## S100a5, Protein S100-A5, Rattus norvegicus

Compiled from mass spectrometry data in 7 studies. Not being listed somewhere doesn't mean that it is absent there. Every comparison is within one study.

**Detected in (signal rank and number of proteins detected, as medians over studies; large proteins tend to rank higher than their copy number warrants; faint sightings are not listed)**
• INS-1 832/13 cells [#640 of 3200 (1 study)]
• cultured neuronal cells [#1300 of 6300 (1 study)]
• PC12 cells [#910 of 2900 (2 studies, 760 to 1100)]
• frontal cortex [#2400 of 6700 (1 study)]
• INS-1 cells [#2300 of 4600 (1 study)]

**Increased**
• angiotumoroid (tumor cells plus microvascular fragments) vs microvascular fragment spheroid — angiotumoroids of primary rat breast tumor cells co-cultured with adipose-derived microvascular fragments in low-attachment culture vs spheroids of rat adipose-derived microvascular fragments grown in low-attachment culture — 6.3× (n=4)